**Acetyl-CoA carboxylase 1 (I79_006999) in Cricetulus griseus [G3H9D1]**

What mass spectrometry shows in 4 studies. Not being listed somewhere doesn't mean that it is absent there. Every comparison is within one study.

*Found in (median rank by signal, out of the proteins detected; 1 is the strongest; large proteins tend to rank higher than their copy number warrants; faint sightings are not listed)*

CHO-K1 cells — #600 of 4400 (3 studies, 240 to 1400)
CHO-K1GS cells — #810 of 4700 (1 study)

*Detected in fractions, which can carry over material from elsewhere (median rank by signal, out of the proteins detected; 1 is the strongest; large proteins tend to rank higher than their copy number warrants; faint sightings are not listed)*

CHO cells, subcellular fractions pooled — #1200 of 4600 (1 study)